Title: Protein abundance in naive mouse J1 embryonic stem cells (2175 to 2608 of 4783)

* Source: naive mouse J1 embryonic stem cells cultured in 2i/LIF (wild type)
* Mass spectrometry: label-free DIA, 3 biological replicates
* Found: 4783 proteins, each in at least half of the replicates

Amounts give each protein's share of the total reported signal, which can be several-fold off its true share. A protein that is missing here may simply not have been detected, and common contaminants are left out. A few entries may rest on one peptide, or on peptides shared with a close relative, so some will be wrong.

2175. Larp7, La-related protein 7 | 42 ppm
2176. Kdm1a, Lysine-specific histone demethylase 1A | 42 ppm
2177. Ndufa3, NADH dehydrogenase [ubiquinone] 1 alpha subcomplex subunit 3 | 42 ppm
2178. Commd6, COMM domain-containing protein 6 | 42 ppm
2179. H1-6, Histone H1t | 42 ppm
2180. Ddx24, ATP-dependent RNA helicase DDX24 | 42 ppm
2181. Wdr75, WD repeat-containing protein 75 | 42 ppm
2182. Psme4, Proteasome activator complex subunit 4 | 42 ppm
2183. Dppa2, Developmental pluripotency-associated protein 2 | 42 ppm
2184. Hspbp1, Hsp70-binding protein 1 | 42 ppm
2185. Rabep1, Rab GTPase-binding effector protein 1 | 42 ppm
2186. Ubp1, Upstream-binding protein 1 | 42 ppm
2187. Zranb2, Zinc finger Ran-binding domain-containing protein 2 | 42 ppm
2188. Ndufb3, NADH dehydrogenase [ubiquinone] 1 beta subcomplex subunit 3 | 42 ppm
2189. Usp47, Ubiquitin carboxyl-terminal hydrolase 47 | 42 ppm
2190. Hexim1, Protein HEXIM1 | 42 ppm
2191. Larp4b, La-related protein 4B | 42 ppm
2192. Gipc1, PDZ domain-containing protein GIPC1 | 42 ppm
2193. Chaf1a, Chromatin assembly factor 1 subunit A | 42 ppm
2194. Nomo1, BOS complex subunit NOMO1 | 42 ppm
2195. Pou2f1, POU domain, class 2, transcription factor 1 | 42 ppm
2196. Parg, Poly(ADP-ribose) glycohydrolase | 42 ppm
2197. Herc4, Probable E3 ubiquitin-protein ligase HERC4 | 42 ppm
2198. Septin1, Septin-1 | 42 ppm
2199. Oxa1l, Mitochondrial inner membrane protein OXA1L | 42 ppm
2200. Txn2, Thioredoxin, mitochondrial | 42 ppm
2201. Rnf220, E3 ubiquitin-protein ligase Rnf220 | 42 ppm
2202. Pard3, Partitioning defective 3 homolog | 42 ppm
2203. Zc3hc1, Zinc finger C3HC-type protein 1 | 42 ppm
2204. Srbd1, S1 RNA-binding domain-containing protein 1 | 42 ppm
2205. Arpc2, Actin-related protein 2/3 complex subunit 2 | 42 ppm
2206. Mrps14, Small ribosomal subunit protein uS14m | 42 ppm
2207. Zbtb48, Zinc finger and BTB domain-containing protein 48 | 42 ppm
2208. Afg3l1, Mitochondrial inner membrane m-AAA protease component AFG3L1 | 42 ppm
2209. Cnbp, CCHC-type zinc finger nucleic acid binding protein | 42 ppm
2210. Safb, Scaffold attachment factor B1 | 42 ppm
2211. Polr2i, DNA-directed RNA polymerase II subunit RPB9 | 42 ppm
2212. Usp8, Ubiquitin carboxyl-terminal hydrolase 8 | 42 ppm
2213. Rars2, Probable arginine--tRNA ligase, mitochondrial | 42 ppm
2214. Polr1f, DNA-directed RNA polymerase I subunit RPA43 | 42 ppm
2215. Stub1, E3 ubiquitin-protein ligase CHIP | 42 ppm
2216. Arpc1a, Actin-related protein 2/3 complex subunit 1A | 41 ppm
2217. Cnot2, CCR4-NOT transcription complex subunit 2 | 41 ppm
2218. Chchd5, Coiled-coil-helix-coiled-coil-helix domain-containing protein 5 | 41 ppm
2219. Pole4, DNA polymerase epsilon subunit 4 | 41 ppm
2220. Fbxo15, F-box only protein 15 | 41 ppm
2221. Sec13, Protein SEC13 homolog | 41 ppm
2222. Dip2b, Disco-interacting protein 2 homolog B | 41 ppm
2223. Dicer1, ribonuclease III | 41 ppm
2224. Las1l, Ribosomal biogenesis protein LAS1L | 41 ppm
2225. Gatd3, Glutamine amidotransferase-like class 1 domain-containing protein 3, mitochondrial | 41 ppm
2226. Pdxdc1, Pyridoxal-dependent decarboxylase domain-containing protein 1 | 41 ppm
2227. Cnot8, CCR4-NOT transcription complex subunit 8 | 41 ppm
2228. Utp3, Something about silencing protein 10 | 41 ppm
2229. Phpt1, 14 kDa phosphohistidine phosphatase | 41 ppm
2230. Nol7, U3 small nucleolar RNA-associated protein NOL7 | 41 ppm
2231. Naxd, ATP-dependent (S)-NAD(P)H-hydrate dehydratase | 41 ppm
2232. Mrps17, Small ribosomal subunit protein uS17m | 41 ppm
2233. Coasy, Bifunctional coenzyme A synthase | 41 ppm
2234. Lsm12, Protein LSM12 | 41 ppm
2235. Ppp1r10, Serine/threonine-protein phosphatase 1 regulatory subunit 10 | 41 ppm
2236. Rai14, Ankycorbin | 41 ppm
2237. Dctd, Deoxycytidylate deaminase | 41 ppm
2238. Pdcd6, Programmed cell death protein 6 | 41 ppm
2239. Mrpl22, Large ribosomal subunit protein uL22m | 41 ppm
2240. Usf1, Upstream stimulatory factor 1 | 41 ppm
2241. Ppp2r5c, Serine/threonine-protein phosphatase 2A 56 kDa regulatory subunit gamma isoform | 41 ppm
2242. Ppic, Peptidyl-prolyl cis-trans isomerase C | 41 ppm
2243. Flot2, Flotillin-2 | 41 ppm
2244. Kdm3b, Lysine-specific demethylase 3B | 41 ppm
2245. Polr1c, DNA-directed RNA polymerases I and III subunit RPAC1 | 41 ppm
2246. Hsd17b14, L-fucose dehydrogenase | 41 ppm
2247. Ddx52, Probable ATP-dependent RNA helicase DDX52 | 41 ppm
2248. Rpp38, Ribonuclease P protein subunit p38 | 41 ppm
2249. Mtif2, Translation initiation factor IF-2, mitochondrial | 41 ppm
2250. Cdkn2aipnl, CDKN2AIP N-terminal-like protein | 41 ppm
2251. Znf219, Zinc finger protein 219 | 41 ppm
2252. Ctsb, Cathepsin B | 41 ppm
2253. Hspa1b/Hspa1a, Heat shock 70 kDa protein 1B | 41 ppm
2254. Ung, Uracil-DNA glycosylase | 41 ppm
2255. Rab8a, Ras-related protein Rab-8A | 41 ppm
2256. Cul4b, Cullin-4B | 41 ppm
2257. Bdh1, D-beta-hydroxybutyrate dehydrogenase, mitochondrial | 40 ppm
2258. Brk1, Protein BRICK1 | 40 ppm
2259. Phc1, Polyhomeotic-like protein 1 | 40 ppm
2260. Tomm22, Mitochondrial import receptor subunit TOM22 homolog | 40 ppm
2261. Fcsk, L-fucose kinase | 40 ppm
2262. Rpap3, RNA polymerase II-associated protein 3 | 40 ppm
2263. Cab39, Calcium-binding protein 39 | 40 ppm
2264. Naa20, N-alpha-acetyltransferase 20 | 40 ppm
2265. Pwwp4d, PWWP domain containing 4D | 40 ppm
2266. Dctn4, Dynactin subunit 4 | 40 ppm
2267. Rala, Ras-related protein Ral-A | 40 ppm
2268. Tjap1, Tight junction-associated protein 1 | 40 ppm
2269. Afg2a, ATPase family gene 2 protein homolog A | 40 ppm
2270. Sqstm1, Sequestosome-1 | 40 ppm
2271. Kif15, Kinesin-like protein KIF15 | 40 ppm
2272. Pcmt1, Protein-L-isoaspartate(D-aspartate) O-methyltransferase | 40 ppm
2273. Gfpt2, Glutamine--fructose-6-phosphate aminotransferase [isomerizing] 2 | 40 ppm
2274. Uba6, Ubiquitin-like modifier-activating enzyme 6 | 40 ppm
2275. Dap3, Small ribosomal subunit protein mS29 | 40 ppm
2276. Ttc27, Tetratricopeptide repeat protein 27 | 40 ppm
2277. Rpp40, Ribonuclease P protein subunit p40 | 40 ppm
2278. Serpina3g, Serine protease inhibitor A3G | 40 ppm
2279. Msra, Mitochondrial peptide methionine sulfoxide reductase | 40 ppm
2280. Apool, MICOS complex subunit Mic27 | 40 ppm
2281. Cc2d1b, Coiled-coil and C2 domain-containing protein 1B | 40 ppm
2282. Hdhd2, Haloacid dehalogenase-like hydrolase domain-containing protein 2 | 40 ppm
2283. Zfp57, Zinc finger protein 57 | 40 ppm
2284. Armc1, Armadillo repeat-containing protein 1 | 40 ppm
2285. Sdf2l1, Stromal cell-derived factor 2-like protein 1 | 40 ppm
2286. Gemin5, Gem-associated protein 5 | 40 ppm
2287. Plekha7, Pleckstrin homology domain-containing family A member 7 | 40 ppm
2288. Gss, Glutathione synthetase | 40 ppm
2289. Eif2b3, Translation initiation factor eIF2B subunit gamma | 40 ppm
2290. Nup58, Nucleoporin p58/p45 | 40 ppm
2291. Poglut1, Protein O-glucosyltransferase 1 | 40 ppm
2292. Nub1, NEDD8 ultimate buster 1 | 39 ppm
2293. Hacd3, Very-long-chain (3R)-3-hydroxyacyl-CoA dehydratase 3 | 39 ppm
2294. Cep170b, Centrosomal protein of 170 kDa protein B | 39 ppm
2295. Apmap, Adipocyte plasma membrane-associated protein | 39 ppm
2296. Tmem214, Transmembrane protein 214 | 39 ppm
2297. Aldh3a2, Aldehyde dehydrogenase family 3 member A2 | 39 ppm
2298. Lig3, DNA ligase | 39 ppm
2299. Aldh1b1, Aldehyde dehydrogenase X, mitochondrial | 39 ppm
2300. Prkaca, cAMP-dependent protein kinase catalytic subunit alpha | 39 ppm
2301. Ube2z, Ubiquitin-conjugating enzyme E2 Z | 39 ppm
2302. Rad9a, Cell cycle checkpoint control protein RAD9A | 39 ppm
2303. Cdc27, Cell division cycle protein 27 homolog | 39 ppm
2304. Sirt1, NAD-dependent protein deacetylase sirtuin-1 | 39 ppm
2305. Polb, DNA polymerase beta | 39 ppm
2306. Max, Protein max | 39 ppm
2307. Ndufb7, NADH dehydrogenase [ubiquinone] 1 beta subcomplex subunit 7 | 39 ppm
2308. Q9CWU4, UPF0690 protein C1orf52 homolog | 39 ppm
2309. Bid, BH3-interacting domain death agonist | 39 ppm
2310. Mrps5, Small ribosomal subunit protein uS5m | 39 ppm
2311. Rpl10l, Large ribosomal subunit protein uL16-like | 39 ppm
2312. Isg20l2, Interferon-stimulated 20 kDa exonuclease-like 2 | 39 ppm
2313. Tut1, Speckle targeted PIP5K1A-regulated poly(A) polymerase | 39 ppm
2314. Pakap, PALM2-AKAP2 fusion protein | 39 ppm
2315. Fbxo22, F-box only protein 22 | 39 ppm
2316. Shq1, Protein SHQ1 homolog | 39 ppm
2317. Atp6v1d, V-type proton ATPase subunit D | 39 ppm
2318. Ppp2r2d, Serine/threonine-protein phosphatase 2A 55 kDa regulatory subunit B delta isoform | 39 ppm
2319. Plod3, Multifunctional procollagen lysine hydroxylase and glycosyltransferase LH3 | 39 ppm
2320. Tpx2, Targeting protein for Xklp2 | 39 ppm
2321. Dynlt1, Dynein light chain Tctex-type 1 | 39 ppm
2322. Ssbp1, Single-stranded DNA-binding protein | 39 ppm
2323. Snx6, Sorting nexin-6 | 39 ppm
2324. Ptgr3, Prostaglandin reductase-3 | 39 ppm
2325. Mrpl40, Large ribosomal subunit protein mL40 | 39 ppm
2326. Imp4, U3 small nucleolar ribonucleoprotein protein IMP4 | 39 ppm
2327. Lamp2, Lysosome-associated membrane glycoprotein 2 | 39 ppm
2328. Pclo, Protein piccolo | 39 ppm
2329. Creb1, Cyclic AMP-responsive element-binding protein 1 | 39 ppm
2330. Far1, Fatty acyl-CoA reductase 1 | 39 ppm
2331. Nelfa, Negative elongation factor A | 39 ppm
2332. Smap, Small acidic protein | 39 ppm
2333. Tbp/Tbpl2, TATA-box-binding protein | 39 ppm
2334. Taf8, Transcription initiation factor TFIID subunit 8 | 39 ppm
2335. Srpk2, SRSF protein kinase 2 | 39 ppm
2336. Mrpl42, Large ribosomal subunit protein mL42 | 39 ppm
2337. Rsl24d1, Probable ribosome biogenesis protein RLP24 | 39 ppm
2338. Calb2, Calretinin | 39 ppm
2339. Arhgap32, Rho GTPase-activating protein 32 | 39 ppm
2340. Ddi2, Protein DDI1 homolog 2 | 39 ppm
2341. Ndufs8, NADH dehydrogenase [ubiquinone] iron-sulfur protein 8, mitochondrial | 39 ppm
2342. Ado, 2-aminoethanethiol dioxygenase | 39 ppm
2343. Kri1, Protein KRI1 homolog | 39 ppm
2344. Mrps10, Small ribosomal subunit protein uS10m | 39 ppm
2345. Nucb1, Nucleobindin-1 | 39 ppm
2346. Rheb, GTP-binding protein Rheb | 39 ppm
2347. Dtd1, D-aminoacyl-tRNA deacylase 1 | 38 ppm
2348. Fnbp4, Formin-binding protein 4 | 38 ppm
2349. Rpap1, RNA polymerase II-associated protein 1 | 38 ppm
2350. Pir, Pirin | 38 ppm
2351. Champ1, Chromosome alignment-maintaining phosphoprotein 1 | 38 ppm
2352. Ap2a2, AP-2 complex subunit alpha-2 | 38 ppm
2353. Polr2h, DNA-directed RNA polymerases I, II, and III subunit RPABC3 | 38 ppm
2354. Pold3, DNA polymerase delta subunit 3 | 38 ppm
2355. Pmel, Melanocyte protein PMEL | 38 ppm
2356. Mrpl43, Large ribosomal subunit protein mL43 | 38 ppm
2357. Exoc3l4, Exocyst complex component 3-like protein 4 | 38 ppm
2358. Mrpl2, Large ribosomal subunit protein uL2m | 38 ppm
2359. Ctbp1, C-terminal-binding protein 1 | 38 ppm
2360. Tmem165, Putative divalent cation/proton antiporter TMEM165 | 38 ppm
2361. Tox4, TOX high mobility group box family member 4 | 38 ppm
2362. Cdca5, Sororin | 38 ppm
2363. Ipo4, Importin-4 | 38 ppm
2364. Gnl1, Guanine nucleotide-binding protein-like 1 | 38 ppm
2365. Nosip, Nitric oxide synthase-interacting protein | 38 ppm
2366. Setx, Probable helicase senataxin | 38 ppm
2367. Tnpo3, Transportin-3 | 38 ppm
2368. Sf3b4, Splicing factor 3B subunit 4 | 38 ppm
2369. Kat7, Histone acetyltransferase KAT7 | 38 ppm
2370. Acat1, Acetyl-CoA acetyltransferase, mitochondrial | 38 ppm
2371. Ndufa5, NADH dehydrogenase [ubiquinone] 1 alpha subcomplex subunit 5 | 38 ppm
2372. Pex5, Peroxisomal targeting signal 1 receptor | 38 ppm
2373. Swi5, DNA repair protein SWI5 homolog | 38 ppm
2374. Pik3c3, Phosphatidylinositol 3-kinase catalytic subunit type 3 | 38 ppm
2375. Pold1, DNA polymerase delta catalytic subunit | 38 ppm
2376. Sumf2, Inactive C-alpha-formylglycine-generating enzyme 2 | 38 ppm
2377. Iws1, Protein IWS1 homolog | 38 ppm
2378. Tasor, Protein TASOR | 38 ppm
2379. Gfer, FAD-linked sulfhydryl oxidase ALR | 38 ppm
2380. Zc3h4, Zinc finger CCCH domain-containing protein 4 | 38 ppm
2381. Cdk2ap1, Cyclin-dependent kinase 2-associated protein 1 | 38 ppm
2382. Kif4, Chromosome-associated kinesin KIF4 | 38 ppm
2383. Ppwd1, Peptidylprolyl isomerase domain and WD repeat-containing protein 1 | 38 ppm
2384. Rpl22l1, Ribosomal protein eL22-like 1 | 38 ppm
2385. Mccc2, Methylcrotonoyl-CoA carboxylase beta chain, mitochondrial | 38 ppm
2386. Brd1, Bromodomain-containing protein 1 | 38 ppm
2387. Cobl, Protein cordon-bleu | 37 ppm
2388. Gsk3b, Glycogen synthase kinase-3 beta | 37 ppm
2389. Cdk9, Cyclin-dependent kinase 9 | 37 ppm
2390. Hs1bp3, HCLS1-binding protein 3 | 37 ppm
2391. Zc3hav1, Zinc finger CCCH-type antiviral protein 1 | 37 ppm
2392. Smpd4, Sphingomyelin phosphodiesterase 4 | 37 ppm
2393. Cwf19l1, CWF19-like protein 1 | 37 ppm
2394. Usp39, Ubiquitin carboxyl-terminal hydrolase 39 | 37 ppm
2395. Triap1, TP53-regulated inhibitor of apoptosis 1 | 37 ppm
2396. Snf8, Vacuolar-sorting protein SNF8 | 37 ppm
2397. Agk, Acylglycerol kinase, mitochondrial | 37 ppm
2398. Agfg1, Arf-GAP domain and FG repeat-containing protein 1 | 37 ppm
2399. Ythdf3, YTH domain-containing family protein 3 | 37 ppm
2400. Ubqln2, Ubiquilin-2 | 37 ppm
2401. Morc3, MORC family CW-type zinc finger protein 3 | 37 ppm
2402. Icam1, Intercellular adhesion molecule 1 | 37 ppm
2403. Fyttd1, UAP56-interacting factor | 37 ppm
2404. Tcea3, Transcription elongation factor A protein 3 | 37 ppm
2405. Nup188, Nucleoporin NUP188 | 37 ppm
2406. Akt1s1, Proline-rich AKT1 substrate 1 | 37 ppm
2407. Aldh4a1, Delta-1-pyrroline-5-carboxylate dehydrogenase, mitochondrial | 37 ppm
2408. Ccdc97, Coiled-coil domain-containing protein 97 | 37 ppm
2409. Lire1, LINE-1 retrotransposable element ORF1 protein | 37 ppm
2410. Adprs, ADP-ribosylhydrolase ARH3 | 37 ppm
2411. Hspb8, Heat shock protein beta-8 | 37 ppm
2412. Wdr74, WD repeat-containing protein 74 | 37 ppm
2413. Ddx49, Probable ATP-dependent RNA helicase DDX49 | 37 ppm
2414. Carm1, Histone-arginine methyltransferase CARM1 | 37 ppm
2415. Ipo9, Importin-9 | 37 ppm
2416. Crocc2, Ciliary rootlet coiled-coil protein 2 | 37 ppm
2417. Spcs1, Signal peptidase complex subunit 1 | 37 ppm
2418. Scaf4, SR-related and CTD-associated factor 4 | 37 ppm
2419. Prorsd1, Prolyl-tRNA synthetase associated domain-containing protein 1 | 37 ppm
2420. Upf3b, UPF3 regulator of nonsense transcripts homolog B (yeast) | 37 ppm
2421. Cirbp, Cold-inducible RNA-binding protein | 37 ppm
2422. Cfap20, Cilia- and flagella-associated protein 20 | 37 ppm
2423. Sec11a, Signal peptidase complex catalytic subunit SEC11A | 37 ppm
2424. Srpk1, SRSF protein kinase 1 | 37 ppm
2425. Ppp5c, Serine/threonine-protein phosphatase 5 | 37 ppm
2426. Czib, CXXC motif containing zinc binding protein | 36 ppm
2427. Nrf1, Nuclear respiratory factor 1 | 36 ppm
2428. Scaf11, SR-related CTD-associated factor 11 | 36 ppm
2429. Haus7, HAUS augmin-like complex subunit 7 | 36 ppm
2430. Map1b, Microtubule-associated protein 1B | 36 ppm
2431. Ccdc47, PAT complex subunit CCDC47 | 36 ppm
2432. Isoc1, Isochorismatase domain-containing protein 1 | 36 ppm
2433. Palm3, Paralemmin-3 | 36 ppm
2434. Timm22, Mitochondrial import inner membrane translocase subunit Tim22 | 36 ppm
2435. Osgep, tRNA N6-adenosine threonylcarbamoyltransferase | 36 ppm
2436. Camsap3, Calmodulin-regulated spectrin-associated protein 3 | 36 ppm
2437. Arhgap17, Rho GTPase-activating protein 17 | 36 ppm
2438. Armc6, Armadillo repeat-containing protein 6 | 36 ppm
2439. Dnaja3, DnaJ homolog subfamily A member 3, mitochondrial | 36 ppm
2440. Wrnip1, ATPase WRNIP1 | 36 ppm
2441. Tex30, Testis-expressed protein 30 | 36 ppm
2442. Hibadh, 3-hydroxyisobutyrate dehydrogenase, mitochondrial | 36 ppm
2443. Capg, Macrophage-capping protein | 36 ppm
2444. Znrd2, Protein ZNRD2 | 36 ppm
2445. Prrc1, Protein PRRC1 | 36 ppm
2446. Ndrg2, Protein NDRG2 | 36 ppm
2447. Rbms1, RNA-binding motif, single-stranded-interacting protein 1 | 36 ppm
2448. Cks1b, Cyclin-dependent kinases regulatory subunit 1 | 36 ppm
2449. Slbp, Histone RNA hairpin-binding protein | 36 ppm
2450. Cdc40, Pre-mRNA-processing factor 17 | 36 ppm
2451. Sap25, Sin3 associated polypeptide | 36 ppm
2452. Cnot10, CCR4-NOT transcription complex subunit 10 | 36 ppm
2453. Add1, Alpha-adducin | 36 ppm
2454. Dcaf1, DDB1- and CUL4-associated factor 1 | 36 ppm
2455. Ncaph2, Condensin-2 complex subunit H2 | 36 ppm
2456. Eci2, Enoyl-CoA delta isomerase 2 | 36 ppm
2457. Chek1, Serine/threonine-protein kinase Chk1 | 36 ppm
2458. Saal1, Protein SAAL1 | 36 ppm
2459. Llph, Protein LLP homolog | 36 ppm
2460. Zfp989, Zinc finger protein 989 | 36 ppm
2461. Cotl1, Coactosin-like protein | 36 ppm
2462. Map2k4, Dual specificity mitogen-activated protein kinase kinase 4 | 36 ppm
2463. Ntan1, Protein N-terminal asparagine amidohydrolase | 36 ppm
2464. Scly, Selenocysteine lyase | 36 ppm
2465. Gab1, GRB2-associated-binding protein 1 | 36 ppm
2466. Mrpl53, Large ribosomal subunit protein mL53 | 36 ppm
2467. Jam2, Junctional adhesion molecule B | 36 ppm
2468. Helb, DNA helicase B | 36 ppm
2469. Zmym1, Zinc finger, MYM domain containing 1 | 36 ppm
2470. Mrps21, Small ribosomal subunit protein bS21m | 36 ppm
2471. Ythdc1, YTH domain-containing protein 1 | 36 ppm
2472. Ppp1r14b, Protein phosphatase 1 regulatory subunit 14B | 36 ppm
2473. Rbm6, RNA binding motif protein 6 | 36 ppm
2474. Znf593, Zinc finger protein 593 | 36 ppm
2475. Mpp1, 55 kDa erythrocyte membrane protein | 36 ppm
2476. Acat3, Acetyl-Coenzyme A acetyltransferase 3 | 36 ppm
2477. Timeless, Protein timeless homolog | 36 ppm
2478. Grcc10, Protein C10 | 36 ppm
2479. Slc7a6os, Probable RNA polymerase II nuclear localization protein SLC7A6OS | 35 ppm
2480. Dck, Deoxycytidine kinase | 35 ppm
2481. Napg, Gamma-soluble NSF attachment protein | 35 ppm
2482. Sde2, Splicing regulator SDE2 | 35 ppm
2483. Naa12, N-terminal amino-acid N(alpha)-acetyltransferase NatA | 35 ppm
2484. Emb, Embigin | 35 ppm
2485. Rab23, Ras-related protein Rab-23 | 35 ppm
2486. Rexo2, Oligoribonuclease, mitochondrial | 35 ppm
2487. Gaa, Lysosomal alpha-glucosidase | 35 ppm
2488. Pycr3, Pyrroline-5-carboxylate reductase 3 | 35 ppm
2489. Ngdn, Neuroguidin | 35 ppm
2490. Nubp2, Cytosolic Fe-S cluster assembly factor NUBP2 | 35 ppm
2491. Eif2b5, Translation initiation factor eIF2B subunit epsilon | 35 ppm
2492. Cast, Calpastatin | 35 ppm
2493. Chuk, Inhibitor of nuclear factor kappa-B kinase subunit alpha | 35 ppm
2494. Znf512, Zinc finger protein 512 | 35 ppm
2495. Emg1, Ribosomal RNA small subunit methyltransferase NEP1 | 35 ppm
2496. Aldh6a1, Methylmalonate-semialdehyde/malonate-semialdehyde dehydrogenase [acylating], mitochondrial | 35 ppm
2497. Eppk1, Epiplakin | 35 ppm
2498. Mad1l1, Mitotic spindle assembly checkpoint protein MAD1 | 35 ppm
2499. Stam2, Signal transducing adapter molecule 2 | 35 ppm
2500. Morf4l2, Mortality factor 4-like protein 2 | 35 ppm
2501. Mrpl47, Large ribosomal subunit protein uL29m | 35 ppm
2502. Dhrs1, Dehydrogenase/reductase SDR family member 1 | 35 ppm
2503. Tarbp2, RISC-loading complex subunit TARBP2 | 35 ppm
2504. Gatd1, Glutamine amidotransferase-like class 1 domain-containing protein 1 | 35 ppm
2505. Prpf38a, Pre-mRNA-splicing factor 38A | 35 ppm
2506. Trmt1l, tRNA (guanine(27)-N(2))-dimethyltransferase | 35 ppm
2507. Ttc4, Tetratricopeptide repeat protein 4 | 35 ppm
2508. Med10, Mediator of RNA polymerase II transcription subunit 10 | 35 ppm
2509. Htatsf1, 17S U2 SnRNP complex component HTATSF1 | 35 ppm
2510. Txlna, Alpha-taxilin | 35 ppm
2511. Gpatch11, G patch domain-containing protein 11 | 35 ppm
2512. Cmss1, Protein CMSS1 | 35 ppm
2513. Sec23a, Protein transport protein Sec23A | 35 ppm
2514. Stx5, Syntaxin-5 | 35 ppm
2515. Pde12, 2',5'-phosphodiesterase 12 | 35 ppm
2516. Hikeshi, Protein Hikeshi | 35 ppm
2517. Palm, Paralemmin-1 | 35 ppm
2518. Orc4, Origin recognition complex subunit 4 | 35 ppm
2519. Ctcf, Transcriptional repressor CTCF | 35 ppm
2520. Lpcat3, Lysophospholipid acyltransferase 5 | 35 ppm
2521. Ago1, Protein argonaute-1 | 35 ppm
2522. Aars2, Alanine--tRNA ligase, mitochondrial | 35 ppm
2523. Tnpo2, Transportin-2 | 35 ppm
2524. Hddc2, 5'-deoxynucleotidase HDDC2 | 35 ppm
2525. Vrk2, Serine/threonine-protein kinase VRK2 | 35 ppm
2526. Zfp345, Zinc finger protein 345 | 34 ppm
2527. Eml4, Echinoderm microtubule-associated protein-like 4 | 34 ppm
2528. Amdhd2, N-acetylglucosamine-6-phosphate deacetylase | 34 ppm
2529. Limd2, LIM domain-containing protein 2 | 34 ppm
2530. Klhdc4, Kelch domain-containing protein 4 | 34 ppm
2531. Cisd2, CDGSH iron-sulfur domain-containing protein 2 | 34 ppm
2532. Apobec3, DNA dC->dU-editing enzyme APOBEC-3 | 34 ppm
2533. Exosc8, Exosome complex component RRP43 | 34 ppm
2534. Niban2, Protein Niban 2 | 34 ppm
2535. Rsrc1, Serine/Arginine-related protein 53 | 34 ppm
2536. Irf2bp1, Interferon regulatory factor 2-binding protein 1 | 34 ppm
2537. Snx18, Sorting nexin | 34 ppm
2538. Mrps6, Small ribosomal subunit protein bS6m | 34 ppm
2539. Cbl, E3 ubiquitin-protein ligase CBL | 34 ppm
2540. Alg5, Dolichyl-phosphate beta-glucosyltransferase | 34 ppm
2541. Ahnak, AHNAK nucleoprotein | 34 ppm
2542. Clint1, Clathrin interactor 1 | 34 ppm
2543. Gstt2, Glutathione S-transferase theta-2 | 34 ppm
2544. Fnta, Protein farnesyltransferase/geranylgeranyltransferase type-1 subunit alpha | 34 ppm
2545. Bckdha, 2-oxoisovalerate dehydrogenase subunit alpha | 34 ppm
2546. Pbrm1, Protein polybromo-1 | 34 ppm
2547. Ndufa9, NADH dehydrogenase [ubiquinone] 1 alpha subcomplex subunit 9, mitochondrial | 34 ppm
2548. Cstf1, Cleavage stimulation factor subunit 1 | 34 ppm
2549. Mettl14, N(6)-adenosine-methyltransferase non-catalytic subunit METTL14 | 34 ppm
2550. Polr3g, DNA-directed RNA polymerase III subunit RPC7 | 34 ppm
2551. Slirp, SRA stem-loop-interacting RNA-binding protein, mitochondrial | 34 ppm
2552. Ubap1, Ubiquitin-associated protein 1 | 34 ppm
2553. Pitpna, Phosphatidylinositol transfer protein alpha isoform | 34 ppm
2554. Akr7a2, Aflatoxin B1 aldehyde reductase member 2 | 34 ppm
2555. Mark2, Serine/threonine-protein kinase MARK2 | 34 ppm
2556. Get4, Golgi to ER traffic protein 4 homolog | 34 ppm
2557. Ttll12, Tubulin--tyrosine ligase-like protein 12 | 34 ppm
2558. Gon7, EKC/KEOPS complex subunit GON7 | 34 ppm
2559. Ak6, Adenylate kinase isoenzyme 6 | 34 ppm
2560. Pdzd11, PDZ domain-containing protein 11 | 34 ppm
2561. Nisch, Nischarin | 34 ppm
2562. Sec16a, Protein transport protein Sec16A | 34 ppm
2563. Pop4, Ribonuclease P protein subunit p29 | 34 ppm
2564. Mre11, Double-strand break repair protein MRE11 | 34 ppm
2565. Chmp5, Charged multivesicular body protein 5 | 34 ppm
2566. Rnaseh2b, Ribonuclease H2 subunit B | 34 ppm
2567. Cope, Coatomer subunit epsilon | 34 ppm
2568. Rhot2, Mitochondrial Rho GTPase 2 | 34 ppm
2569. Itpk1, Inositol-tetrakisphosphate 1-kinase | 34 ppm
2570. Or4k41, Olfactory receptor | 33 ppm
2571. P4ha1, Prolyl 4-hydroxylase subunit alpha-1 | 33 ppm
2572. Ndrg1, Protein NDRG1 | 33 ppm
2573. Prkag1, 5'-AMP-activated protein kinase subunit gamma-1 | 33 ppm
2574. Lrrc57, Leucine-rich repeat-containing protein 57 | 33 ppm
2575. Armc8, Armadillo repeat-containing protein 8 | 33 ppm
2576. Znf516, Zinc finger protein 516 | 33 ppm
2577. Ociad1, OCIA domain-containing protein 1 | 33 ppm
2578. Gdf3, Growth/differentiation factor 3 | 33 ppm
2579. Ostc, Oligosaccharyltransferase complex subunit OSTC | 33 ppm
2580. Dync1li2, Cytoplasmic dynein 1 light intermediate chain 2 | 33 ppm
2581. Psme3ip1, PSME3-interacting protein | 33 ppm
2582. Rnpep, Aminopeptidase B | 33 ppm
2583. Pop7, Ribonuclease P protein subunit p20 | 33 ppm
2584. Agps, Alkyldihydroxyacetonephosphate synthase, peroxisomal | 33 ppm
2585. Bcl7b, B-cell CLL/lymphoma 7 protein family member B | 33 ppm
2586. Bckdhb, 2-oxoisovalerate dehydrogenase subunit beta, mitochondrial | 33 ppm
2587. Ints4, Integrator complex subunit 4 | 33 ppm
2588. Glul, Glutamine synthetase | 33 ppm
2589. Csnk2a2, Casein kinase II subunit alpha' | 33 ppm
2590. Slc27a2, Long-chain fatty acid transport protein 2 | 33 ppm
2591. Ahdc1, Transcription factor Gibbin | 33 ppm
2592. Mycbp, c-Myc-binding protein | 33 ppm
2593. Gmnn, Geminin | 33 ppm
2594. Metap2, Methionine aminopeptidase 2 | 33 ppm
2595. Alyreffm8, Aly/REF export factor family member 6 | 33 ppm
2596. Lancl1, Glutathione S-transferase LANCL1 | 33 ppm
2597. Gtpbp1, GTP-binding protein 1 | 33 ppm
2598. Kdm5b, Lysine-specific demethylase 5B | 33 ppm
2599. Nt5c3b, 7-methylguanosine phosphate-specific 5'-nucleotidase | 33 ppm
2600. Rpf1, Ribosome production factor 1 | 33 ppm
2601. Exosc3, Exosome complex component RRP40 | 33 ppm
2602. Rrbp1, Ribosome-binding protein 1 | 33 ppm
2603. Faim, Fas apoptotic inhibitory molecule 1 | 33 ppm
2604. Top3b, DNA topoisomerase 3-beta-1 | 33 ppm
2605. Nudcd1, NudC domain-containing protein 1 | 33 ppm
2606. Cfl2, Cofilin-2 | 33 ppm
2607. Opa1, Dynamin-like GTPase OPA1, mitochondrial | 33 ppm
2608. Natd1, Protein NATD1 | 33 ppm